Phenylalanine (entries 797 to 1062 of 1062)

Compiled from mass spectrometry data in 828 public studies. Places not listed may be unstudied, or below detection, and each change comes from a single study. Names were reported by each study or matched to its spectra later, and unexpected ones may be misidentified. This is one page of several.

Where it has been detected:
- sea ice (microbial community): 1 study
- cultured cells (microbial community): 1 study
- lake water column (microbial community): 1 study
- oceanic water column (microbial community): 1 study
- surface seawater (microbial community): 1 study
- bread (food fermentation metagenome): 1 study
- pickled cucumber (food fermentation metagenome): 1 study
- hot pepper sauce (food fermentation metagenome): 1 study
- salami (food fermentation metagenome): 1 study
- sauerkraut (food fermentation metagenome): 1 study
- tempeh (food fermentation metagenome): 1 study
- pickled vegetables (food fermentation metagenome): 1 study
- yogurt (food fermentation metagenome): 1 study
- pickled zucchini (food fermentation metagenome): 1 study
- herb salt (food metagenome): 1 study
- strawberry jam (food metagenome): 1 study
- truffle salt (food metagenome): 1 study
- baby food (food metagenome): 1 study
- ramen seasoning (food metagenome): 1 study
- fig jam (food metagenome): 1 study
- crostini bread (food metagenome): 1 study
- fruit juice (food metagenome): 1 study
- infant formula (food metagenome): 1 study
- fermented tea (food metagenome): 1 study
- candy bar (food metagenome): 1 study
- beverage (various beverage source organisms): 1 study
- food (various food source organisms): 1 study

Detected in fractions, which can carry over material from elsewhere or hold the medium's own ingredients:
- cultured cells, culture medium (Escherichia coli): 2 studies
- culture medium (Homo sapiens): 2 studies
- skeletal muscle, mitochondrial matrix (Mus musculus): 2 studies
- skeletal muscle, extramitochondrial buffer (Mus musculus): 2 studies
- HL-1 cells, culture medium (Mus musculus): 2 studies
- culture medium (Mus musculus): 2 studies
- cultured cells, culture medium (Acinetobacter johnsonii): 1 study
- cultured cells, culture medium (Acinetobacter radioresistens): 1 study
- cultured cells, culture medium (Acutalibacter muris): 1 study
- cultured cells, culture medium (Akkermansia muciniphila): 1 study
- egg, polar extract (Apis mellifera): 1 study
- cultured cells, culture medium (Bacteroides caecimuris): 1 study
- cultured cells, culture medium (Bifidobacterium animalis): 1 study
- cultured cells, culture medium (Blautia coccoides): 1 study
- cultured cells, culture medium (Clostridium innocuum): 1 study
- cultured cells, culture medium (Eggerthella lenta): 1 study
- cultured cells, culture medium (Enterocloster clostridioformis): 1 study
- cultured cells, culture medium (Enterococcus faecalis): 1 study
- cultured cells, ethyl acetate extract of culture broth (Escherichia coli): 1 study
- cultured cells, culture medium (Flavonifractor plautii): 1 study
- BeWo cells, culture medium (Homo sapiens): 1 study
- breast milk, fat fraction (Homo sapiens): 1 study
- breast milk, skim fraction (Homo sapiens): 1 study
- endometrial mesenchymal stem cells, culture medium (Homo sapiens): 1 study
- HT-29 cells, culture medium (Homo sapiens): 1 study
- Caco-2 cells, culture medium (Homo sapiens): 1 study
- cardiac fibroblasts, culture medium (Homo sapiens): 1 study
- BT-474 cells, culture medium (Homo sapiens): 1 study
- CAR-T cells, culture medium (Homo sapiens): 1 study
- erythrocyte culture medium, culture medium (Homo sapiens): 1 study
- erythrocyte culture medium, culture medium (Homo sapiens with Babesia divergens): 1 study
- lymphoblastoid cell lines, culture medium (Homo sapiens): 1 study
- neural progenitor cells, culture medium (Homo sapiens): 1 study
- cultured cells, culture medium (Limosilactobacillus reuteri): 1 study
- cultured cells, culture medium (Muribaculum intestinale): 1 study
- skeletal muscle, mitochondria (Mus musculus): 1 study
- C2C12 myotubes, culture medium (Mus musculus): 1 study
- heart interstitial fluid, interstitial fluid (Mus musculus): 1 study
- kidney interstitial fluid, interstitial fluid (Mus musculus): 1 study
- liver interstitial fluid, interstitial fluid (Mus musculus): 1 study
- lung interstitial fluid, interstitial fluid (Mus musculus): 1 study
- mesenchymal stem cells, cytosol (Mus musculus): 1 study
- mesenchymal stem cells, mitochondria (Mus musculus): 1 study
- brain, tissue homogenate supernatant (Mus musculus with Staphylococcus aureus): 1 study
- galea, tissue homogenate supernatant (Mus musculus with Staphylococcus aureus): 1 study
- periprosthetic tissue, tissue homogenate supernatant (Mus musculus with Staphylococcus aureus): 1 study
- cultured cells, culture medium (Streptococcus mutans): 1 study
- HEC-1-A cells, culture medium (Streptococcus pyogenes with Homo sapiens): 1 study
- cultured cells, culture medium (Turicimonas muris): 1 study
- cultured cells, culture medium (Veillonella parvula): 1 study
- fermenting apple juice, particulate matter (microbial community with Malus domestica): 1 study
- fermenting apple juice, supernatant (microbial community with Malus domestica): 1 study
- culture medium (microbial community with Mus musculus): 1 study
- seawater, PPL-extractable dissolved organic matter (microbial community): 1 study
- river water, PPL-extractable dissolved organic matter (microbial community): 1 study
- surf zone water, PPL-extractable dissolved organic matter (microbial community): 1 study
- surface seawater, particulate matter (microbial community): 1 study
- reactor water, culture medium (microbial community): 1 study

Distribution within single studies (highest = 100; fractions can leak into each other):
- Canis lupus familiaris: ileum 100, duodenum 54, colon 6, rectum 6

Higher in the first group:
- glucose deprivation (24 h) vs untreated, in human BIN-67 ovarian cancer cells: 2.4x (n=4)
- glutamine deprivation (24 h) vs untreated, in human BIN-67 ovarian cancer cells: 8.9x (n=4)
- Wilson disease vs healthy, in blood plasma from people: 2.1x (n=15)
- febrile malaria in transmission season vs asymptomatic infection at end of dry season, in blood plasma of Malian individuals infected with Plasmodium falciparum: 1.8x (n=12)
- Plasmodium falciparum malaria vs before infection, in serum of children: 1.5x (n=99)
- chronic 1% CCl4 vs olive oil control, in serum of adult mice: 1.8x (n=6)
- chronic 5% CCl4 vs olive oil control, in serum of adult mice: 2.2x (n=6)
- chronic 10% CCl4 vs olive oil control, in serum of adult mice: 2x (n=6)
- sepsis-induced indirect ARDS vs non-ARDS controls, in serum of human adults: 1.8x (n=30)
- TgLC vs TgL mice after tamoxifen, both fasted, in serum of adult mice: 2.1x (n=4)
- 5-fluorouracil vs untreated, in blood serum of female BALB/c nude mice bearing MDA-MB-231 breast cancer xenografts: 1.6x (n=5)
- bleomycin (1 week) vs saline, in bronchoalveolar lavage fluid of adult male C57BL/6 mice: 1.7x (n=6)
- 1 µM rotenone vs untreated (24 h), in human BT-474 breast cancer cells: 1.7x (n=3)
- 2 µM rotenone vs untreated (24 h), in human BT-474 breast cancer cells: 1.9x (n=3)
- 5 µM rotenone vs untreated (24 h), in human BT-474 breast cancer cells: 1.9x (n=3)
- 20 µM rotenone vs untreated (24 h), in human BT-474 breast cancer cells: 2.5x (n=3)
- 40 µM rotenone vs untreated (24 h), in human BT-474 breast cancer cells: 2.1x (n=3)
- 5 µM Fasnall vs vehicle, in human BT-474 breast cancer cells: 1.7x (n=3)
- 10 µM Fasnall vs vehicle, in human BT-474 breast cancer cells: 2.3x (n=3)
- 20 µM Fasnall vs vehicle, in human BT-474 breast cancer cells: 3.3x (n=3)
- 40 µM Fasnall vs vehicle, in human BT-474 breast cancer cells: 4.4x (n=3)
- 5 uM Fasnall vs untreated, in human BT-474 breast cancer cells (intracellular metabolites): 2.5x (n=3)
- 40 uM Fasnall vs untreated, in human BT-474 breast cancer cells (intracellular metabolites): 4.6x (n=3)
- DSS colitis (1.5% DSS for 5 days) vs control, in cecal contents of C57BL/6 mice: 28x (n=5)
- ampicillin vs vehicle, both with mock gavage, in cecum tissue of 8-week-old female C57BL/6J mice: 1.6x (n=5)
- high-fat high-sucrose (western) diet vs chow diet, in cecum of male C57BL/6J mice: 2.4x (n=3)
- ridA mutant vs wild type, both in minimal medium, in Salmonella enterica serovar Typhimurium LT2 cells: 1.7x (n=10)
- rapamycin vs DMSO, gem1 knockout, in Saccharomyces cerevisiae cells grown in YPAD medium: 2.1x (n=4)
- GSH1 deletion vs wild type, in Saccharomyces cerevisiae cells grown in synthetic complete medium: 2.7x (n=5)
- 12 days vs 0 days after inoculation, in spent medium from axenic Phaeodactylum tricornutum cultures: 28x (n=4)
- MOPS rich medium vs MOPS minimal medium, growth stages pooled, in Escherichia coli BW25113 cells grown in MOPS rich medium vs Escherichia coli BW25113 cells grown in MOPS minimal medium with glucose: 60x (n=12)
- 4 h methionine removal vs 0 h (methionine-supplemented), in met6 knockout Saccharomyces cerevisiae CEN.PK cells: 7.9x (n=3)
- 15 h methionine removal vs 0 h (methionine-supplemented), in met6 knockout Saccharomyces cerevisiae CEN.PK cells: 14x (n=3)
- 4 h after SAM withdrawal vs 0 h, in SAM1 SAM2 double-knockout Saccharomyces cerevisiae cells (CEN.PK): 3.8x (n=3)
- 6 h after SAM withdrawal vs 0 h, in SAM1 SAM2 double-knockout Saccharomyces cerevisiae cells (CEN.PK): 3.8x (n=3)
- 15 h after SAM withdrawal vs 0 h, in SAM1 SAM2 double-knockout Saccharomyces cerevisiae cells (CEN.PK): 3.5x (n=3)
- PolG D256A mutant vs wild-type PolG tumor-derived cell lines, in culture medium conditioned by mouse non-small-cell lung cancer tumor-derived cell lines: 7x (n=4)
- Escherichia coli colonization vs germ-free, in feces of germ-free C57BL/6 mice: 2.8x (n=3)
- clindamycin with placebo (days 26-28) vs baseline, in feces of healthy adult domestic shorthair cats: 1.6x (n=8)
- clindamycin with synbiotic (days 26-28) vs baseline, in feces of healthy adult domestic shorthair cats: 3.2x (n=8)
- exclusive enteral nutrition diet vs omnivore diet, in stool of healthy adult volunteers: 2.2x (n=10)
- Anaerostipes sp. mono-colonization vs germ-free, in feces of adult male Swiss Webster mice: 1.7x (n=8)
- Crohn's disease vs healthy controls, in human feces: 2.4x (n=27)
- high-cellulose purified diet with 1.9% inulin vs low-fiber purified diet, both with anti-PD-1, in feces of female C57BL/6J mice bearing subcutaneous tumors: 1.9x (n=6)
- grain-based chow vs low-fiber purified diet, both with anti-PD-1, in feces of female C57BL/6J mice bearing subcutaneous tumors: 6.2x (n=6)
- Altered Schaedler flora colonization vs germ-free, in feces of adult male C57BL/6 mice: 1.6x (n=6)
- specific pathogen free microbiota vs germ-free, in feces of adult male C57BL/6 mice: 4.4x (n=6)
- high temperature vs control temperature, 7 days, in flag leaves of bread wheat cultivar Sonalika: 3.3x (n=6)
- mdx vs C57BL10 control, both sedentary, in gastrocnemius muscle of adult male mice: 1.6x (n=5)
- 48 h fasting vs control, in gastrocnemius muscle of 4-month-old male C57BL/6J mice: 1.7x (n=4)
- KPC tumor-bearing vs saline control, young mice, in gastrocnemius muscle of young (8-week-old) male mice: 1.6x (n=5)
- CHCHD10 S55L mutant vs wild type at 125 days, in heart tissue of mice: 1.6x (n=6)
- CHCHD10 S55L mutant vs wild type at 225 days, in heart tissue of mice: 1.9x (n=5)
- CHCHD10 S59L/+ knock-in vs wild type, in heart of symptomatic mice: 1.7x (n=12)
- 1000 nM methotrexate (24 h) vs vehicle, in human K562 cells: 1.5x (n=10)
- SHIN1 (1.25 uM, 48 h) vs vehicle, both in 2000 nM folic acid, in human K562 cells: 1.5x (n=3)
- 240 min vs baseline of perfusion, warm ischemia kidneys, in perfusate of isolated pig kidneys perfused normothermically with autologous whole blood: 4.3x (n=6)
- 4 h of perfusion vs baseline in control kidneys, in red blood cell based perfusate of isolated normothermically perfused pig kidneys: 45x (n=3)
- 4 h of perfusion vs baseline in warm ischemia kidneys, in red blood cell based perfusate of isolated normothermically perfused pig kidneys: 14x (n=3)
- 4 h of perfusion vs baseline in cold ischemia kidneys, in red blood cell based perfusate of isolated normothermically perfused pig kidneys: 21x (n=4)
- 60 min of perfusion vs baseline, kidneys donated after circulatory death, in perfusate of normothermically perfused human kidneys donated after circulatory death and not used for transplantation: 5.2x (n=4)
- 2 h of perfusion vs baseline, kidneys donated after circulatory death, in perfusate of normothermically perfused human kidneys donated after circulatory death and not used for transplantation: 6.3x (n=4)
- 4 h of perfusion vs baseline, kidneys donated after circulatory death, in perfusate of normothermically perfused human kidneys donated after circulatory death and not used for transplantation: 6.4x (n=4)
- CID661578 (10 µM, 24 h) vs DMSO, in whole 5 dpf zebrafish larvae (pools of 10): 2.1x (n=6)
- green LED (524 nm) vs white fluorescent light, 1 day at 300 µmol/(m2 s), in third leaf of red leaf lettuce (cv. Banchu Red Fire) seedlings grown hydroponically: 1.6x (n=5)
- red LED (680 nm) vs white fluorescent light, 1 day at 300 µmol/(m2 s), in third leaf of red leaf lettuce (cv. Banchu Red Fire) seedlings grown hydroponically: 1.9x (n=5)
- drought for 12 days vs well-watered, wild type, in rosette leaves of 3-week-old Arabidopsis thaliana Col-0 (DR5 line) plants: 2.1x (n=5)
- drought for 14 days vs well-watered, wild type, in rosette leaves of 3-week-old Arabidopsis thaliana Col-0 (DR5 line) plants: 4.8x (n=5)
- drought for 14 days vs well-watered, hda6 mutant, in rosette leaves of 3-week-old Arabidopsis thaliana Col-0 (DR5 line) plants: 1.8x (n=4)
- 2.0% PEG6000 vs no PEG6000 in AtGolS2 line 5, in leaves of in vitro cultured hybrid aspen T89 shoots: 2.5x (n=5)
- Cochliobolus heterostrophus inoculation vs mock, both at 28°C, in leaves of 14-day-old maize plants: 3.8x (n=6)
- Cochliobolus heterostrophus inoculation vs mock, both after heat stress and return to 28°C, in leaves of 14-day-old maize plants: 7.9x (n=4)
- day 1 vs day 7 after birth, in liver of C57BL/6 mice: 2.1x (n=3)
- iron dextran infusion vs saline infusion, without irradiation, in liver of adult mice: 2.1x (n=4)
- 4T1 breast cancer (14 days) vs sham, in Nnmt knockout, in liver of adult female BALB/c mice: 1.5x (n=5)
- hyperoxia (>95% O2) vs room air, saline-treated, in lungs of adult female C57BL/6 mice: 2.9x (n=3)
- hyperoxia (>95% O2) vs room air, saline-treated, in lungs of adult male C57BL/6 mice: 1.8x (n=3)
- hSPAR overexpression vs empty vector, in human MDA-MB-231 breast cancer cells: 1.8x (n=3)
- hSPAR-C overexpression vs empty vector, in human MDA-MB-231 breast cancer cells: 1.9x (n=3)
- homocysteine medium (24 h) vs methionine medium, in human MDA-MB-468 breast cancer cells: 1.9x (n=4)
- homocysteine medium (48 h) vs methionine medium, in human MDA-MB-468 breast cancer cells: 2.1x (n=4)
- AICAR (500 nM) vs vehicle, both in 2000 nM folic acid, in mouse erythroleukemia (MEL) cells: 4.9x (n=3)
- SHIN1 (1.25 uM) vs vehicle, both in 2000 nM folic acid, in mouse erythroleukemia (MEL) cells: 6x (n=3)
- 100 nM folic acid for 6 days vs 2,000 nM folic acid, in mouse erythroleukemia (MEL) cells in culture: 2.4x (n=3)
- 100 nM folic acid for 8 days vs 2,000 nM folic acid, in mouse erythroleukemia (MEL) cells in culture: 2.5x (n=3)
- maturity period vs expansion period, in mother bulbs of field-grown Corydalis yanhusuo: 3.6x (n=3)
- melanized pupae vs red-eye pupae, in whole pupae of the alfalfa leafcutting bee Megachile rotundata: 2.1x (n=20)
- Prdx2 knockout vs wild type, biotin-negative cells at 15 days, in red blood cells of adult male C57BL/6 mice: 1.8x (n=4)
- germinated 24 h (30 °C, 6 h light, 110% water) vs soaked 5 h, in seeds of cowpea (Vigna unguiculata): 2x (n=3)
- 35 °C vs 25 °C germination, both dark and 80% water, in seeds of cowpea (Vigna unguiculata): 2.4x (n=3)
- early imbibition at 25°C (12 h) vs dry seeds, in seeds of Lens culinaris cv. Anicia: 3.6x (n=3)
- late (24 h) vs early (12 h) imbibition at 25°C, in seeds of Lens culinaris cv. Anicia: 3x (n=3)
- early imbibition at 30°C (8 h) vs dry seeds, in seeds of Lens culinaris cv. Anicia: 4.4x (n=3)
- late (24 h) vs early (8 h) imbibition at 30°C, in seeds of Lens culinaris cv. Anicia: 2.4x (n=3)
- Ky-2 plus NaCl vs NaCl alone, 10 h, in whole seedlings of Arabidopsis thaliana Col-0 grown in liquid culture: 1.8x (n=6)
- Ky-2 vs untreated, no NaCl, in whole seedlings of Arabidopsis thaliana Col-0 grown in liquid culture: 2.4x (n=3)
- acc1-5 mutant vs wild type, in 12-day-old Arabidopsis thaliana Col-0 seedlings: 2.4x (n=7)
- 12 h vs 2 min after shift from high CO2 to ambient air, cytGLYK line, in shoots of 2-week-old Arabidopsis thaliana Col plants grown under high CO2: 7.3x (n=3)
- 24 h vs 2 min after shift from high CO2 to ambient air, cytGLYK line, in shoots of 2-week-old Arabidopsis thaliana Col plants grown under high CO2: 3.2x (n=3)
- muscle insulin receptor and IGF-1 receptor double knockout vs control, in skeletal muscle of mice: 1.5x (n=6)
- 5-FU vs untreated, in tumor-bearing mice, in skeletal muscle of BALB/c mice: 2.4x (n=6)
- maturity period vs expansion period, in son bulbs of field-grown Corydalis yanhusuo: 2.7x (n=3)
- 9 Gy irradiation vs not irradiated, both saline-infused, in spleen of mice: 2x (n=4)
- 10 Gy irradiation vs not irradiated, both saline-infused, in spleen of mice: 2x (n=4)
- 11 Gy irradiation vs not irradiated, both saline-infused, in spleen of mice: 2x (n=4)
- 9 Gy irradiation vs not irradiated, both iron-infused, in spleen of mice: 1.6x (n=5); this study has 2 more such comparisons
- 96 h incubation with 13C7,15N-homarine vs T0 with 13C7,15N-homarine, in particulate microbial community from surface seawater at an equatorial North Pacific station near 2.6°N: 6.2x (n=3)
- 22 h cold ischemia vs no ischemia, urine from second hour of perfusion, in urine from isolated normothermically perfused pig kidneys: 2.7x (n=6)
- cholelithiasis with Liver-Gallbladder Damp-Heat syndrome vs healthy, in urine of adults with cholelithiasis vs urine of adults: 1.7x (n=28)

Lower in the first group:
- MDI differentiation day 8 vs undifferentiated, in mouse 3T3-L1 cells: 1.5x (n=3)
- Idh3b siRNA vs control siRNA, day 7 of differentiation, in mouse 3T3-L1 cells: 2.5x (n=3)
- 16 h fast vs fed, SIRT1 overexpression, in serum of 15-month-old male mice: 1.7x (n=7)
- 4 h fast vs fed, SIRT1 overexpression, in serum of 15-month-old male mice: 1.6x (n=7)
- 16 h fast vs fed, SIRT6 overexpression, in serum of 15-month-old male mice: 1.5x (n=6)
- 4 h fast vs fed, SIRT6 overexpression, in serum of 15-month-old male mice: 1.6x (n=6)
- fasted vs fed in TgL mice after tamoxifen, in serum of adult mice: 1.9x (n=4)
- low-fiber purified diet vs chow, both with anti-PD-1, in serum of female C57BL/6J mice bearing subcutaneous tumors: 5.4x (n=8)
- HIP human amylin transgenic vs wild type, in brain of 1-year-old rats: 2.2x (n=10)
- workers aged 1 day vs newly emerged workers, in brains of honeybee workers: 1.8x (n=15)
- workers aged 3 days vs newly emerged workers, in brains of honeybee workers: 2.7x (n=15)
- workers aged 5 days vs newly emerged workers, in brains of honeybee workers: 4.1x (n=15)
- nurses aged 7-10 days vs newly emerged workers, in brains of honeybee workers: 5.7x (n=15); this study has 2 more such comparisons
- Th17 conditions vs no added cytokines, wild type, in in vitro differentiated CD4+ T cells from wild-type C57BL/6 mice: 1.7x (n=3)
- vancomycin vs placebo, both on high-fat diet, in cecal contents of 129S1/SvImJ mice: 2.7x (n=4)
- metronidazole vs placebo, both on high-fat diet, in cecal contents of C57BL/6J mice: 3.2x (n=4)
- vancomycin vs placebo, both on high-fat diet, in cecal contents of C57BL/6J mice: 5.3x (n=4)
- Clostridium sporogenes mono-colonization vs germ-free, in cecal contents of adult male Swiss Webster mice: quantified only in germ-free mono cohort (n=4)
- amoxicillin vs vehicle, in luminal contents of the cecum of C57BL/6 mice: 2x (n=6)
- fiber-rich vs fiber-free diet, both colonized with 14SM, in cecal contents of BALB/c mice colonized with a 14-member synthetic human gut microbiota: 7.1x (n=4)
- 14SM colonization vs germ-free, both on fiber-rich diet, in cecal contents of BALB/c mice colonized with a 14-member synthetic human gut microbiota vs cecal contents of germ-free BALB/c mice: 3.7x (n=4)
- Fragile X syndrome vs typically developing, in postmortem cortex of adult human males: 2x (n=6)
- amoxicillin vs vehicle, in luminal contents of the colon of C57BL/6 mice: 1.9x (n=5)
- concanamycin A vs DMSO, wild-type, in Saccharomyces cerevisiae cells grown in YPAD medium: 2x (n=4)
- 5% D-tagatose vs no D-tagatose, both with 0.2% glucose, in Streptococcus gordonii DL1 cells grown in chemically defined medium with 0.2% glucose: 3.3x (n=4)
- 0.15 mM MnCl2 for 60 min vs untreated, yqgC sodA deletion, in Bacillus subtilis CU1065 cells grown in LB: 2.1x (n=3)
- 20 mM phosphate vs low phosphate, both low-iron, 6 h, in Cryptococcus neoformans H99 cells grown in liquid culture: 1.8x (n=4)
- medium after 48 h of activated T cell culture vs blank medium at 48 h, in culture medium conditioned by activated mouse OT-I CD8+ T cells vs cell culture medium without cells, incubated for 48 h: 2.4x (n=3)
- Bacteroides acidifaciens colonization vs germ-free, in feces of germ-free C57BL/6 mice: 2.3x (n=4)
- clindamycin with synbiotic (end of 21-day treatment) vs baseline, in feces of healthy adult domestic shorthair research cats: 2.4x (n=7)
- conventional microbiota vs germ-free, in feces of adult male Swiss Webster mice: 2.8x (n=3)
- Bacteroides thetaiotaomicron mono-colonization vs germ-free, in feces of adult male Swiss Webster mice: 2x (n=4)
- Clostridium sporogenes mono-colonization vs germ-free, in feces of adult male Swiss Webster mice: quantified only in germ-free mono cohort (n=4)
- day 5 workers vs newly emerged workers (day 0), in guts (crop removed) of Apis mellifera worker honeybees: 2.1x (n=15)
- nurse workers (days 7-10) vs newly emerged workers (day 0), in guts (crop removed) of Apis mellifera worker honeybees: 1.7x (n=15)
- human amylin transgenic (HIP) vs wild type, in heart tissue of 1-year-old rats: 2.1x (n=8)
- SNAT2 knockout (no doxycycline) vs SNAT2 re-expressed (doxycycline), in mouse HY15549 iSNAT2 KPC pancreatic cancer cells (endogenous Slc38a2 deleted, dox-inducible human SLC38A2): 2x (n=5)
- atovaquone (10x IC50, 2.5 h) vs untreated, in MACS-purified trophozoite-stage Plasmodium falciparum-infected red blood cells from culture: 1.9x (n=3)
- Dars2 knockout vs control, both Dars2 fl/fl mice given tamoxifen, in intestinal epithelial cells from the proximal small intestine of adult Dars2 fl/fl mice: 1.7x (n=8)
- 22 h cold ischemia vs no ischemia, after 240 min of perfusion, in perfusate of isolated pig kidneys perfused normothermically with autologous whole blood: 1.5x (n=6)
- 60 min warm ischemia vs no ischemia, after 240 min of perfusion, in perfusate of isolated pig kidneys perfused normothermically with autologous whole blood: 2.4x (n=6)
- 60 min warm ischemia vs no ischemia, after 60 min of perfusion, in perfusate of isolated pig kidneys perfused normothermically with autologous whole blood: 2.1x (n=6)
- warm ischemia vs control kidneys, at 4 h of perfusion, in red blood cell based perfusate of isolated normothermically perfused pig kidneys: 2.3x (n=3)
- warm ischemia vs control kidneys, at 1 h of perfusion, in red blood cell based perfusate of isolated normothermically perfused pig kidneys: 2.6x (n=3)
- Pieris brassicae caterpillar herbivory vs no herbivory, in leaves of 4-week-old Brassica nigra plants: 3.3x (n=10)
- continuous isoflurane anesthesia vs cervical dislocation, in liver of adult male C57BL/6J mice: 1.9x (n=8)
- pentobarbital anesthesia vs cervical dislocation, in liver of adult male C57BL/6J mice: 2.2x (n=8)
- human amylin transgenic (HIP) vs wild type, in liver of 1-year-old rats: 2.2x (n=10)
- day 28 vs day 7 after birth, in liver of C57BL/6 mice: 2.7x (n=5)
- day 56 vs day 7 after birth, in liver of C57BL/6 mice: 3x (n=5)
- PIK3CA H1047R mutant vs wild type, in human MCF10A breast epithelial cells with PIK3CA: 2.2x (n=5)
- TNFα + IL1β vs vehicle, 48 h, attached, in human MDA-MB-453 breast cancer cells cultured with 13C11-tryptophan: 1.8x (n=3)
- Leishmania donovani infection (12 h) vs uninfected, in human monocyte-derived macrophages differentiated with M-CSF: 2.3x (n=7)
- Leishmania donovani infection (36 h) vs uninfected, in human monocyte-derived macrophages differentiated with M-CSF: 2.2x (n=5)
- pollination vs no pollination at 2 days after anthesis, wild type, in ovaries of Micro-Tom tomato plants: 2.4x (n=6)
- procera mutant vs wild type, 2 days after anthesis, no pollination, in ovaries of Micro-Tom tomato plants: 2.7x (n=6)
- streptozotocin-induced diabetes (12 weeks) vs vehicle control, in retina of C57BL/6 mice: 2x (n=5)
- SC144 vs vehicle, both in monocrotaline rats, in right ventricular free wall of adult male rats: 1.5x (n=10)
- BnaMYB52 knockout vs wild type, in mature seeds of Brassica napus (Westar background): 1.7x (n=4)
- 24 h vs 2 min after shift from high CO2 to ambient air, in shoots of 2-week-old Arabidopsis thaliana Col plants grown under high CO2: 2x (n=3)
- BST204 100 mg/kg plus 5-FU vs 5-FU alone, in tumor-bearing mice, in skeletal muscle of BALB/c mice: 2x (n=6)
- BST204 200 mg/kg plus 5-FU vs 5-FU alone, in tumor-bearing mice, in skeletal muscle of BALB/c mice: 1.6x (n=6)
- 24 h after tail amputation vs 0 h after amputation, in tail tissue of Xenopus tropicalis tadpoles (stage 41-43): 1.6x (n=8)
- radiation plus nanoparticle therapy vs radiation alone, in Gr1-positive tumor-associated myeloid cells isolated by magnetic beads from brain tumors of glioma-bearing mice: 3.2x (n=3)
- SLC1A1 knockout vs non-targeting control guide, in human UMRC-6 clear cell renal carcinoma cells expressing CRISPR guides: 1.7x (n=3)
- males vs females, both 5 days old, in whole adult Drosophila melanogaster flies: 1.9x (n=3)

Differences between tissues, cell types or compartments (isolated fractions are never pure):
- ccRCC tumour vs adjacent normal kidney, both sampled intraoperatively in vivo, in Homo sapiens: 1.9x higher (n=5)
- colon vs ileum, in intestinal contents of healthy adult dogs: 4.8x lower (n=6)
- galea vs brain, day 3 post-infection, in Mus musculus tissue homogenate supernatant: 1.8x higher (n=5)
- leaf vs acorn, in Quercus ilex: quantified only in Acorn (n=3)
- liver vs kidney, both saline-treated, in Mus musculus: 1.9x lower (n=5)